ABLIM1 Actin binding LIM protein 1 in Macaca fascicularis

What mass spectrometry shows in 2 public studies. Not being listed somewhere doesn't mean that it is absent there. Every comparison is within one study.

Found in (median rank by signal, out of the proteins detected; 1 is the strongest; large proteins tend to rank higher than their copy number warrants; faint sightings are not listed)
- spinal cord  #480 of 5200 (1 study)
- cerebral cortex  #800 of 5300 (1 study)

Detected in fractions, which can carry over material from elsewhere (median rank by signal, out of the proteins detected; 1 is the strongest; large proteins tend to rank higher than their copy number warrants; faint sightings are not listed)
- cerebral cortex, synaptosomes  #880 of 7900 (1 study)